# CAND1, Cullin-associated NEDD8-dissociated protein 1, Gallus gallus

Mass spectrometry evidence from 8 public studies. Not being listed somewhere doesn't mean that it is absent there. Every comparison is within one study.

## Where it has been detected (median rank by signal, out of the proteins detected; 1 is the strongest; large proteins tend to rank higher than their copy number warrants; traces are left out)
bursa of Fabricius (Gallus gallus with Reticuloendotheliosis virus); rank 280 of 5600 (1 study)
brain; rank 530 of 6300 (1 study)
chondrogenic micromass culture; rank 560 of 5900 (1 study)
embryonic fibroblasts; rank 370 of 2300 (1 study)
midbrain; rank 670 of 5800 (1 study)
liver; rank 840 of 5300 (1 study)
DT40 cells; rank 1100 of 5100 (2 studies, 190 to 2100)

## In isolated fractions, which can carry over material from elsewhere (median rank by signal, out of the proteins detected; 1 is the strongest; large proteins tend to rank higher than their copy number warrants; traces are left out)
DT40 cells, chromatin; rank 1100 of 4200 (1 study)